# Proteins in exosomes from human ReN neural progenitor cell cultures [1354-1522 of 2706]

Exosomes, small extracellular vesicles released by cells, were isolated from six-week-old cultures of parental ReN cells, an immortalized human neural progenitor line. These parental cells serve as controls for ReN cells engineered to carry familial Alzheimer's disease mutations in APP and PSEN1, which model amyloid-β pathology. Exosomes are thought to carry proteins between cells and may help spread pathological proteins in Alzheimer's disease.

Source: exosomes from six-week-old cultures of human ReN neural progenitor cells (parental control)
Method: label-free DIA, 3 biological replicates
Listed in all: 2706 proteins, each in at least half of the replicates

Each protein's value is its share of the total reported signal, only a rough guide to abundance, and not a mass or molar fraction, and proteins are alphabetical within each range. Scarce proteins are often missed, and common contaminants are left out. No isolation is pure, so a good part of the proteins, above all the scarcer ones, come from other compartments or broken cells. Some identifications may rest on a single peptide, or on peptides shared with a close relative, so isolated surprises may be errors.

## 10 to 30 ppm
Cytoplasmic aconitate hydratase (ACO1) [P21399]: usual location: cytoplasm and cytosol; Acyl-coenzyme A synthetase ACSM2A, mitochondrial (ACSM2A/ACSM2B) [Q08AH3]: usual location: mitochondrion; Acetyl-coenzyme A synthetase, cytoplasmic (ACSS2) [Q9NR19]: usual location: cytoplasm and cytosol; A disintegrin and metalloproteinase with thrombospondin motifs 4 (ADAMTS4) [O75173]: usual location: secreted and extracellular space; Pituitary adenylate cyclase-activating polypeptide type I receptor (ADCYAP1R1) [P41586]: usual location: cell membrane; Alpha-adducin (ADD1) [P35611]: usual location: cytoplasm and cytoskeleton; Glycogen debranching enzyme (AGL) [P35573]: usual location: cytoplasm; Fructose-bisphosphate aldolase B (ALDOB) [P05062]: usual location: cytoplasm and cytosol; Fructose-bisphosphate aldolase C (ALDOC) [P09972]; AMP deaminase 2 (AMPD2) [Q01433]; Anthrax toxin receptor 1 (ANTXR1) [Q9H6X2]: usual location: cell membrane and cell projection; Arginase-1 (ARG1) [P05089]: usual location: cytoplasm and cytoplasmic granule; ADP-ribosylation factor-like protein 3 (ARL3) [P36405]: usual location: Golgi and cytoplasm; Sarcoplasmic/endoplasmic reticulum calcium ATPase regulator ARLN (ARLN) [Q8WVX3]: usual location: endoplasmic reticulum; Aspartyl/asparaginyl beta-hydroxylase (ASPH) [Q12797]: usual location: endoplasmic reticulum and sarcoplasmic reticulum membrane; Ubiquitin-like-conjugating enzyme ATG3 (ATG3) [Q9NT62]: usual location: cytoplasm; N-acetyl-beta-glucosaminyl-glycoprotein 4-beta-N-acetylgalactosaminyltransferase 1 (B4GALNT4) [Q76KP1]: usual location: Golgi; Bcl-2-associated transcription factor 1 (BCLAF1) [Q9NYF8]: usual location: cytoplasm and nucleus; Calcyphosin (CAPS) [Q13938]: usual location: cytoplasm; Peripheral plasma membrane protein CASK (CASK) [O14936]: usual location: nucleus and cytoplasm; Cystathionine beta-synthase (CBS) [P35520]: usual location: cytoplasm and nucleus.
Chromobox protein homolog 3 (CBX3) [Q13185]: usual location: nucleus; Cell division cycle protein 16 homolog (CDC16) [Q13042]: usual location: cytoplasm and cytoskeleton; Cyclin-dependent kinase 11B (CDK11B/CDK11A) [P21127]: usual location: cytoplasm and nucleus; Charged multivesicular body protein 2a (CHMP2A) [O43633]: usual location: late endosome membrane and nucleus; Chloride intracellular channel protein 4 (CLIC4) [Q9Y696]: usual location: cytoplasm and cytoskeleton; Chloride intracellular channel protein 6 (CLIC6) [Q96NY7]: usual location: cytoplasm and cell membrane; Ciliary neurotrophic factor receptor subunit alpha (CNTFR) [P26992]: usual location: cell membrane; Cleavage and polyadenylation specificity factor subunit 3 (CPSF3) [Q9UKF6]: usual location: nucleus; Protein crumbs homolog 2 (CRB2) [Q5IJ48]: usual location: apical cell membrane and cytoplasm; Protein disulfide isomerase CRELD2 (CRELD2) [Q6UXH1]: usual location: endoplasmic reticulum; Crk-like protein (CRKL) [P46109]; Peroxisomal carnitine O-octanoyltransferase (CROT) [Q9UKG9]: usual location: peroxisome; Lambda-crystallin homolog (CRYL1) [Q9Y2S2]: usual location: cytoplasm; Macrophage colony-stimulating factor 1 (CSF1) [P09603]: usual location: cell membrane and secreted; Cullin-3 (CUL3) [Q13618]: usual location: nucleus and Golgi; Cullin-4A (CUL4A) [Q13619]; Coxsackievirus and adenovirus receptor (CXADR) [P78310]: usual location: cell membrane and basolateral cell membrane; Serine/threonine-protein kinase DCLK1 (DCLK1) [O15075]; Nucleolar RNA helicase 2 (DDX21) [Q9NR30]: usual location: nucleus and nucleolus; Dehydrogenase/reductase SDR family member 7 (DHRS7) [Q9Y394]: usual location: endoplasmic reticulum; Disco-interacting protein 2 homolog C (DIP2C) [Q9Y2E4].
Dimethylglycine dehydrogenase, mitochondrial (DMGDH) [Q9UI17]: usual location: mitochondrion; DnaJ homolog subfamily C member 5 (DNAJC5) [Q9H3Z4]: usual location: cytoplasm and cytosol; Dynamin-2 (DNM2) [P50570]: usual location: cytoplasm and cytoskeleton; Dipeptidyl peptidase 3 (DPP3) [Q9NY33]: usual location: cytoplasm and cytosol; Destrin (DSTN) [P60981]; Translation initiation factor eIF2B subunit beta (EIF2B2) [P49770]: usual location: cytoplasm and cytosol; Eukaryotic initiation factor 4A-II (EIF4A2) [Q14240]; Elongator complex protein 1 (ELP1) [O95163]: usual location: cytoplasm and nucleus; Elongator complex protein 3 (ELP3) [Q9H9T3]: usual location: cytoplasm and nucleus; Ribosomal RNA small subunit methyltransferase NEP1 (EMG1) [Q92979]: usual location: nucleus and nucleolus; Electron transfer flavoprotein subunit alpha, mitochondrial (ETFA) [P13804]: usual location: mitochondrion; Tissue factor (F3) [P13726]: usual location: membrane and secreted; FERM, ARHGEF and pleckstrin domain-containing protein 1 (FARP1) [Q9Y4F1]: usual location: cell membrane and synapse; Four and a half LIM domains protein 1 (FHL1) [Q13642]: usual location: cytoplasm and nucleus; Fibronectin type III and SPRY domain-containing protein 1 (FSD1) [Q9BTV5]: usual location: cytoplasm and cytoskeleton; Alpha-ketoglutarate-dependent dioxygenase FTO (FTO) [Q9C0B1]: usual location: nucleus and cytoplasm; GTPase-activating protein and VPS9 domain-containing protein 1 (GAPVD1) [Q14C86]: usual location: membrane and endosome; Mannose-1-phosphate guanylyltransferase catalytic subunit beta (GMPPB) [Q9Y5P6]: usual location: cytoplasm; Glutathione peroxidase 1 (GPX1) [P07203]: usual location: cytoplasm and mitochondrion; Glycogen synthase kinase-3 beta (GSK3B) [P49841]: usual location: cytoplasm and nucleus; Glutathione reductase, mitochondrial (GSR) [P00390]: usual location: mitochondrion and cytoplasm.
General transcription factor II-I (GTF2I) [P78347]: usual location: cytoplasm and nucleus; GTP-binding protein 1 (GTPBP1) [O00178]: usual location: cytoplasm; Very-long-chain (3R)-3-hydroxyacyl-CoA dehydratase 3 (HACD3) [Q9P035]: usual location: endoplasmic reticulum; Hydroxyacyl-coenzyme A dehydrogenase, mitochondrial (HADH) [Q16836]: usual location: mitochondrion; Huntingtin-interacting protein 1 (HIP1) [O00291]: usual location: cytoplasm and nucleus; Heterochromatin protein 1-binding protein 3 (HP1BP3) [Q5SSJ5]: usual location: nucleus and chromosome; Integrin beta-4 (ITGB4) [P16144]: usual location: cell membrane and cell junction; GTPase KRas (KRAS) [P01116]: usual location: cell membrane and endomembrane system; Kynurenine--oxoglutarate transaminase 1 (KYAT1) [Q16773]: usual location: cytoplasm and cytosol; Trans-3-hydroxy-L-proline dehydratase (L3HYPDH) [Q96EM0]; Mitochondrial proton/calcium exchanger protein (LETM1) [O95202]: usual location: mitochondrion; Lamin-B2 (LMNB2) [Q03252]: usual location: nucleus; Leucine-rich repeats and immunoglobulin-like domains protein 1 (LRIG1) [Q96JA1]: usual location: cell membrane; Low-density lipoprotein receptor-related protein 2 (LRP2) [P98164]: usual location: apical cell membrane and endosome lumen; Limbic system-associated membrane protein (LSAMP) [Q13449]: usual location: cell membrane; Lysozyme C (LYZ) [P61626]: usual location: secreted; Methyl-CpG-binding domain protein 3 (MBD3) [O95983]: usual location: nucleus and chromosome; Methylcrotonoyl-CoA carboxylase beta chain, mitochondrial (MCCC2) [Q9HCC0]: usual location: mitochondrion; DNA replication licensing factor MCM5 (MCM5) [P33992]: usual location: nucleus and chromosome; NADP-dependent malic enzyme (ME1) [P48163]: usual location: cytoplasm; Protein MEMO1 (MEMO1) [Q9Y316].
Myeloid-derived growth factor (MYDGF) [Q969H8]: usual location: secreted and endoplasmic reticulum; Myoferlin (MYOF) [Q9NZM1]: usual location: cell membrane and nucleus; Alpha-soluble NSF attachment protein (NAPA) [P54920]: usual location: cell membrane; BOS complex subunit NCLN (NCLN) [Q969V3]: usual location: endoplasmic reticulum; H/ACA ribonucleoprotein complex subunit 2 (NHP2) [Q9NX24]: usual location: nucleus and nucleolus; 60S ribosomal export protein NMD3 (NMD3) [Q96D46]: usual location: cytoplasm and nucleus; Glycylpeptide N-tetradecanoyltransferase 1 (NMT1) [P30419]: usual location: cytoplasm and cytosol; BDNF/NT-3 growth factors receptor (NTRK2) [Q16620]: usual location: cell membrane and endosome membrane; NudC domain-containing protein 1 (NUDCD1) [Q96RS6]: usual location: cytoplasm and nucleus; Nuclear pore complex protein Nup93 (NUP93) [Q8N1F7]: usual location: nucleus and nuclear pore complex; Nuclear transport factor 2 (NUTF2) [P61970]: usual location: cytoplasm and cytosol; Oxysterol-binding protein 1 (OSBP) [P22059]: usual location: cytoplasm and cytosol; Ubiquitin thioesterase OTUB1 (OTUB1) [Q96FW1]: usual location: cytoplasm; Prolyl 3-hydroxylase 1 (P3H1) [Q32P28]: usual location: endoplasmic reticulum and secreted; Polyadenylate-binding protein-interacting protein 1 (PAIP1) [Q9H074]: usual location: cytoplasm; Parkinson disease protein 7 (PARK7) [Q99497]: usual location: cell membrane and cytoplasm; Pyruvate carboxylase, mitochondrial (PC) [P11498]: usual location: mitochondrion; Platelet-derived growth factor receptor beta (PDGFRB) [P09619]: usual location: cell membrane and cytoplasmic vesicle; Membrane-associated progesterone receptor component 2 (PGRMC2) [O15173]: usual location: membrane and nucleus; Putative phospholipase B-like 2 (PLBD2) [Q8NHP8]: usual location: lysosome; 5'-3' exonuclease PLD3 (PLD3) [Q8IV08]: usual location: endoplasmic reticulum and lysosome.
Plexin-A1 (PLXNA1) [Q9UIW2]: usual location: cell membrane; DNA-directed RNA polymerase II subunit RPB1 (POLR2A) [P24928]: usual location: nucleus and cytoplasm; DNA-directed RNA polymerase II subunit RPB2 (POLR2B) [P30876]: usual location: nucleus; DNA-directed RNA polymerases I, II, and III subunit RPABC3 (POLR2H) [P52434]: usual location: nucleus and nucleolus; Ribonucleases P/MRP protein subunit POP1 (POP1) [Q99575]: usual location: nucleus and nucleolus; Protein phosphatase 1F (PPM1F) [P49593]; Protein phosphatase methylesterase 1 (PPME1) [Q9Y570]; Serine/threonine-protein phosphatase 4 catalytic subunit (PPP4C) [P60510]: usual location: cytoplasm and nucleus; Thioredoxin-dependent peroxide reductase, mitochondrial (PRDX3) [P30048]: usual location: mitochondrion and cytoplasm; Prolyl endopeptidase (PREP) [P48147]: usual location: cytoplasm; Presenilin-1 (PSEN1) [P49768]: usual location: endoplasmic reticulum and Golgi; Tyrosine-protein phosphatase non-receptor type 11 (PTPN11) [Q06124]: usual location: cytoplasm and nucleus; Receptor-type tyrosine-protein phosphatase alpha (PTPRA/PTPRE) [P18433]: usual location: cell membrane and cell junction; Receptor-type tyrosine-protein phosphatase F (PTPRF) [P10586]: usual location: membrane; Queuine tRNA-ribosyltransferase catalytic subunit 1 (QTRT1) [Q9BXR0]: usual location: cytoplasm and mitochondrion; Ras-related protein Rab-18 (RAB18) [Q9NP72]: usual location: endoplasmic reticulum and Golgi; Ras-related protein Rab-8B (RAB8B) [Q92930]: usual location: cell membrane and cytoplasmic vesicle; Ras-related protein Rap-2b (RAP2B) [P61225]: usual location: recycling endosome membrane; Reticulocalbin-2 (RCN2) [Q14257]: usual location: endoplasmic reticulum; Retinol dehydrogenase 11 (RDH11) [Q8TC12]: usual location: endoplasmic reticulum; GTP-binding protein Rheb (RHEB) [Q15382]: usual location: endomembrane system and lysosome.
Chaperone Ric-8A (RIC8A) [Q9NPQ8]: usual location: cytoplasm and cell cortex; Ribonuclease P protein subunit p38 (RPP38) [P78345]: usual location: nucleus and nucleolus; Ribonucleoside-diphosphate reductase subunit M2 B (RRM2B) [Q7LG56]: usual location: cytoplasm and nucleus; Scaffold attachment factor B2 (SAFB2/SAFB) [Q14151]: usual location: cytoplasm and nucleus; Deoxynucleoside triphosphate triphosphohydrolase SAMHD1 (SAMHD1) [Q9Y3Z3]: usual location: nucleus and chromosome; Scavenger receptor class B member 1 (SCARB1) [Q8WTV0]: usual location: cell membrane and membrane; Pigment epithelium-derived factor (SERPINF1) [P36955]: usual location: secreted and melanosome; Paired amphipathic helix protein Sin3a (SIN3A) [Q96ST3]: usual location: nucleus and nucleolus; Proton-coupled zinc antiporter SLC30A1 (SLC30A1) [Q9Y6M5]: usual location: cell membrane and basolateral cell membrane; Adenosine 3'-phospho 5'-phosphosulfate transporter 1 (SLC35B2) [Q8TB61]: usual location: Golgi; Spermine synthase (SMS) [P52788]; Sorting nexin-1 (SNX1) [Q13596]: usual location: endosome membrane and Golgi; Sortilin (SORT1) [Q99523]: usual location: Golgi and endosome membrane; C-Jun-amino-terminal kinase-interacting protein 4 (SPAG9) [O60271]: usual location: cytoplasm and perinuclear region; Signal peptidase complex subunit 2 (SPCS2) [Q15005]: usual location: endoplasmic reticulum; Signal recognition particle 19 kDa protein (SRP19) [P09132]: usual location: cytoplasm and nucleus; Striatin (STRN) [O43815]: usual location: cytoplasm and membrane; Dolichyl-diphosphooligosaccharide--protein glycosyltransferase subunit STT3A (STT3A) [P46977]: usual location: endoplasmic reticulum; Transgelin-2 (TAGLN2) [P37802]; Transmembrane 9 superfamily member 3 (TM9SF3) [Q9HD45]: usual location: membrane; Transmembrane emp24 domain-containing protein 7 (TMED7) [Q9Y3B3]: usual location: endoplasmic reticulum and Golgi.
Mitochondrial import receptor subunit TOM40 homolog (TOMM40) [O96008]: usual location: mitochondrion; Mitochondrial import receptor subunit TOM70 (TOMM70) [O94826]: usual location: mitochondrion; E3 ubiquitin-protein ligase TRIM47 (TRIM47) [Q96LD4]: usual location: cytoplasm and nucleus; Gamma-tubulin complex component 3 (TUBGCP3) [Q96CW5]: usual location: cytoplasm and cytoskeleton; Thioredoxin reductase 1, cytoplasmic (TXNRD1) [Q16881]: usual location: cytoplasm and nucleus; Splicing factor U2AF 65 kDa subunit (U2AF2) [P26368]: usual location: nucleus; U2 snRNP-associated SURP motif-containing protein (U2SURP) [O15042]: usual location: nucleus; UTP--glucose-1-phosphate uridylyltransferase (UGP2) [Q16851]: usual location: cytoplasm; Protein unc-119 homolog B (UNC119B) [A6NIH7]: usual location: cell projection and cilium; Protein unc-45 homolog A (UNC45A) [Q9H3U1]: usual location: cytoplasm and perinuclear region; Beta-ureidopropionase (UPB1) [Q9UBR1]: usual location: cytoplasm; Ubiquitin carboxyl-terminal hydrolase 10 (USP10) [Q14694]: usual location: cytoplasm and nucleus; Vacuolar protein sorting-associated protein 29 (VPS29) [Q9UBQ0]: usual location: cytoplasm and membrane; WD repeat-containing protein 26 (WDR26) [Q9H7D7]: usual location: cytoplasm and nucleus; Xaa-Pro aminopeptidase 1 (XPNPEP1) [Q9NQW7]: usual location: cytoplasm and cytosol; Exportin-4 (XPO4) [Q9C0E2]: usual location: cytoplasm and nucleus; Q3SZV7 TREMBL:Q3SZV7 (Bos taurus) Similar to hemopexin (Y-FGCZCont00305); ENSEMBL:ENSBTAP00000013050 (Bos taurus) hypothetical protein (Y-FGCZCont00475); Y-box-binding protein 3 (YBX3/YBX1) [P16989]: usual location: cytoplasm and nucleus; Synaptobrevin homolog YKT6 (YKT6) [O15498]: usual location: cytoplasm and cytosol; YTH domain-containing protein 1 (YTHDC1) [Q96MU7]: usual location: nucleus.
Zinc finger CCCH domain-containing protein 18 (ZC3H18) [Q86VM9]: usual location: nucleus.